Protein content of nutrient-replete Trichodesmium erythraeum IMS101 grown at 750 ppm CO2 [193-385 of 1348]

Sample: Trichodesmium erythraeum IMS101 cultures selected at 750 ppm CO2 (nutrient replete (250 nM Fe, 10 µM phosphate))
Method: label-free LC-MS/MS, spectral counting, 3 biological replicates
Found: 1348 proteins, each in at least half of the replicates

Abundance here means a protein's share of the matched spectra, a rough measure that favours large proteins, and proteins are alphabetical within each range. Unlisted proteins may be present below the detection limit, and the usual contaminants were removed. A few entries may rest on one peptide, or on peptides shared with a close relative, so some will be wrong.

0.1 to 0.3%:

| Id | Description |
| --- | --- |
| gi|113473992 | isocitrate dehydrogenase |
| gi|113474119 | glycogen/starch/alpha-glucan phosphorylase |
| gi|113474166 | pentapeptide repeat-containing protein |
| gi|113474201 | hypothetical protein |
| gi|113474247 | phosphonate ABC transporter periplasmic phosphonate-binding protein |
| gi|113474325 | photosystem I subunit VII |
| gi|113474367 | hypothetical protein |
| gi|113474441 | ATP-dependent Clp protease proteolytic subunit ClpP |
| gi|113474443 | aspartate-semialdehyde dehydrogenase |
| gi|113474466 | glycosyl transferase family protein |
| gi|113474532 | transaldolase |
| gi|113474560 | methyl-accepting chemotaxis sensory transducer with GAF sensor |
| gi|113474661 | phosphoenolpyruvate carboxylase |
| gi|113474681 | hypothetical protein |
| gi|113474690 | anion-transporting ATPase |
| gi|113474704 | putative nickel-containing superoxide dismutase |
| gi|113474737 | translation initiation factor 3 |
| gi|113474756 | two component transcriptional regulator |
| gi|113474777 | phycobilisome linker polypeptide |
| gi|113474831 |  |
| gi|113474864 | phosphoglucomutase |
| gi|113474869 | phage tail Collar |
| gi|113474871 | hypothetical protein |
| gi|113474934 | rpsB gene product |
| gi|113474939 | coproporphyrinogen III oxidase |
| gi|113474992 | hypothetical protein |
| gi|113475053 | prolyl-tRNA synthetase |
| gi|113475099 | tpiA gene product |
| gi|113475197 | hypothetical protein |
| gi|113475270 | NADH dehydrogenase subunit I |
| gi|113475272 | citrate synthase |
| gi|113475322 | photosystem I reaction center protein PsaF III |
| gi|113475350 | photosystem antenna protein-like protein |
| gi|113475463 | 3'(2'),5'-bisphosphate nucleotidase |
| gi|113475593 | aldehyde dehydrogenase |
| gi|113475683 | enoyl-(acyl carrier protein) reductase |
| gi|113475696 | gcvT gene product |
| gi|113475757 | AMP-dependent synthetase and ligase |
| gi|113475843 | F0F1 ATP synthase subunit B' |
| gi|113475997 | peptidase S8/S53 subtilisin kexin sedolisin |
| gi|113476003 | acetyl-CoA synthetase |
| gi|113476062 | diaminopimelate decarboxylase |
| gi|113476083 | hypothetical protein |
| gi|113476099 | hypothetical protein |
| gi|113476101 | hypothetical protein |
| gi|113476121 | 30S ribosomal protein S1P |
| gi|113476306 | cyclophilin type peptidyl-prolyl cis-trans isomerase |
| gi|113476310 | hemolysin-type calcium-binding protein |
| gi|113476324 | homoaconitate hydratase family protein |
| gi|113476371 | glycerophosphoryl diester phosphodiesterase |
| gi|113476380 | Ferritin and Dps |
| gi|113476428 | nitrogen regulatory protein P-II |
| gi|113476546 | caffeoyl-CoA O-methyltransferase |
| gi|113476557 | rpsM gene product |
| gi|113476567 | rplE gene product |
| gi|113476569 | rplN gene product |
| gi|113476576 | rplB gene product |
| gi|113476577 | rplW gene product |
| gi|113476579 | rplC gene product |
| gi|113476754 | magnesium chelatase subunit H |
| gi|113476792 | hypothetical protein |
| gi|113476806 | adenylosuccinate synthetase |
| gi|113476813 | L,L-diaminopimelate aminotransferase |
| gi|113476946 | valS gene product |
| gi|113477010 | hypothetical protein |
| gi|113477024 | seryl-tRNA synthetase |
| gi|113477036 | phosphate ABC transporter periplasmic phosphate-binding protein |
| gi|113477046 | hypothetical protein |
| gi|113477161 | avtA gene product |
| gi|113477200 | DEAD/DEAH box helicase |
| gi|113477237 | frr gene product |
| gi|113477277 | beta-ketoacyl synthase |
| gi|113477290 | allophycocyanin subunit beta |
| gi|113477297 | gatB gene product |
| gi|113477336 | rpsF gene product |
| gi|113477348 | hypothetical protein |
| gi|113477398 | DNA gyrase subunit B |
| gi|113477400 | aldose 1-epimerase |
| gi|113477437 | cysS gene product |
| gi|113477443 | zeta-carotene desaturase / three-step phytoene desaturase |
| gi|113477597 | peptidoglycan binding domain-containing protein |
| gi|113477752 | threonine synthase |
| gi|113478111 | cysteine synthase A |
| gi|113478159 | psbU gene product |
| gi|113478281 | DegT/DnrJ/EryC1/StrS aminotransferase |
| gi|113478343 |  |
| gi|113478355 | glycine dehydrogenase |
| gi|113478393 | transketolase, central region |

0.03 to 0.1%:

| Id | Protein name |
| --- | --- |
| gi|113473962 | DNA topoisomerase I |
| gi|113473972 | argJ gene product |
| gi|113474037 | extracellular ligand-binding receptor |
| gi|113474047 | threonine synthase |
| gi|113474088 | class V aminotransferase |
| gi|113474091 | glutamate--tRNA(Gln) ligase / glutamyl-tRNA synthetase |
| gi|113474159 | rplA gene product |
| gi|113474192 | peptidyl-prolyl isomerase |
| gi|113474193 | flavin reductase-like FMN-binding protein |
| gi|113474202 | hypothetical protein |
| gi|113474211 | rpsD gene product |
| gi|113474272 | carboxymethylenebutenolidase |
| gi|113474285 | HAD family hydrolase |
| gi|113474359 | NAD-dependent epimerase/dehydratase |
| gi|113474438 | tryptophan synthase subunit beta |
| gi|113474445 | hypothetical protein |
| gi|113474463 | hypothetical protein |
| gi|113474543 | dihydropteridine reductase |
| gi|113474544 | dihydropteroate synthase |
| gi|113474572 | magnesium-protoporphyrin IX monomethyl ester cyclase |
| gi|113474581 | signal recognition particle-docking protein FtsY |
| gi|113474608 | flavin reductase-like FMN-binding protein |
| gi|113474615 | peptidase-like protein |
| gi|113474778 | CpcD phycobilisome linker-like |
| gi|113474825 | 3-isopropylmalate dehydratase small subunit |
| gi|113474912 | C-terminal processing peptidase-2 |
| gi|113475004 | von Willebrand factor, type A |
| gi|113475006 | clpP gene product |
| gi|113475008 | FkbM family methyltransferase |
| gi|113475049 | cyclophilin type peptidyl-prolyl cis-trans isomerase |
| gi|113475159 | thrS gene product |
| gi|113475169 | peptidyl-prolyl isomerase |
| gi|113475211 | ATP-dependent Clp protease proteolytic subunit ClpP |
| gi|113475215 | inorganic diphosphatase |
| gi|113475242 | PRC-barrel protein |
| gi|113475320 | Nitrilase/cyanide hydratase and apolipoprotein N-acyltransferase |
| gi|113475376 | thioredoxin-disulfide reductase |
| gi|113475381 | leucyl-tRNA synthetase |
| gi|113475412 | photosystem II 11 kD protein |
| gi|113475436 | hypothetical protein |
| gi|113475467 | patatin |
| gi|113475518 | ilvH gene product |
| gi|113475669 | LysR family transcriptional regulator |
| gi|113475708 | hemolysin-type calcium-binding protein |
| gi|113475842 | F0F1 ATP synthase subunit B |
| gi|113475845 | F0F1 ATP synthase subunit A |
| gi|113475859 | protoporphyrinogen oxidase |
| gi|113475887 | asnC gene product |
| gi|113475894 | 2-isopropylmalate synthase |
| gi|113475896 | hypothetical protein |
| gi|113475987 | hypothetical protein |
| gi|113475998 | lysyl-tRNA synthetase |
| gi|113476144 | ribose-5-phosphate isomerase A |
| gi|113476149 | signal recognition particle subunit FFH/SRP54 (srp54) |
| gi|113476171 | flavodoxin |
| gi|113476255 | acetylornithine aminotransferase |
| gi|113476274 | aldo/keto reductase |
| gi|113476296 | recA gene product |
| gi|113476381 | argC gene product |
| gi|113476504 | pyruvate kinase |
| gi|113476533 | hypothetical protein |
| gi|113476549 | prfA gene product |
| gi|113476551 | rpsI gene product |
| gi|113476552 | rplM gene product |
| gi|113476560 | adenylate kinase |
| gi|113476573 | rpsC gene product |
| gi|113476575 | rpsS gene product |
| gi|113476653 | hypothetical protein |
| gi|113476665 | O-methyltransferase family protein |
| gi|113476697 | prolyl oligopeptidase |
| gi|113476766 | hypothetical protein |
| gi|113476822 | IMP dehydrogenase |
| gi|113476903 | hypothetical protein |
| gi|113477002 | NADH dehydrogenase subunit B |
| gi|113477005 | Ycf48-like protein |
| gi|113477034 | phosphate ABC transporter substrate-binding protein |
| gi|113477056 | PpiC-type peptidyl-prolyl cis-trans isomerase |
| gi|113477059 | NmrA-like protein |
| gi|113477105 | dihydrodipicolinate reductase |
| gi|113477133 | hypothetical protein |
| gi|113477197 | rpsR gene product |
| gi|113477227 | cell division protein FtsZ |
| gi|113477262 | circadian clock protein KaiC |
| gi|113477296 | redoxin |
| gi|113477305 | microcompartments protein |
| gi|113477407 | hypothetical protein |
| gi|113477422 | argS gene product |
| gi|113477503 | phage shock protein A PspA |
| gi|113477529 | glycine betaine/L-proline ABC transporter ATPase |
| gi|113477555 | Fe-S cluster assembly protein NifU |
| gi|113477559 | bifunctional nitrogenase molybdenum-cofactor biosynthesis protein NifE/NifN |
| gi|113477565 | 2Fe-2S ferredoxin |
| gi|113477570 | murE gene product |
| gi|113477578 | daunorubicin resistance ABC transporter ATPase subunit |
| gi|113477587 | adenylosuccinate lyase |
| gi|113477705 | putative sensor protein |
| gi|113477734 | microcompartments protein |
| gi|113477783 | hypothetical protein |
| gi|113477790 | radical SAM family protein |
| gi|113477880 | glyS gene product |
| gi|113478001 | folE gene product |
| gi|113478061 | hypothetical protein |
| gi|113478127 | mechanosensitive ion channel MscS |
| gi|113478129 | photosystem q(b) protein |
| gi|113478347 | multicopper oxidase, type 2 |